Regulator of G-protein signaling 2 (Rgs2) in Mus musculus

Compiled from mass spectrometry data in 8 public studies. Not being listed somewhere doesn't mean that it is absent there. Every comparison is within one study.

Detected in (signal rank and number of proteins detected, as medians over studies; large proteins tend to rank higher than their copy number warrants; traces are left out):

- cultured microglia: #4200 of 7000 (1 study)
- glomerulus: #4000 of 6300 (1 study)
- microglia: #4400 of 6700 (2 studies, 3900 to 4900)
- striatum: #6100 of 8800 (1 study)

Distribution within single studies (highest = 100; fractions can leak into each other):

- cultured microglia 100, microglia 44

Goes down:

- membrane fraction of bone marrow cells from INR leukemic mice cultured ex vivo | methyl beta-cyclodextrin (24 h) vs vehicle | 2.1x (n=3)
- primary cortical neurons cultured from E16.5 C57BL/6 mouse embryos | NMDA-induced chemical LTD vs untreated | 1.5x (n=4)
- mouse oocytes and preimplantation embryos | late 1-cell embryo vs MII oocyte | 3x (n=3)
- CD11b-positive microglia isolated from cerebrum of mice | APP NL-G-F knock-in vs wild type, 12 months old | 8.8x (n=3)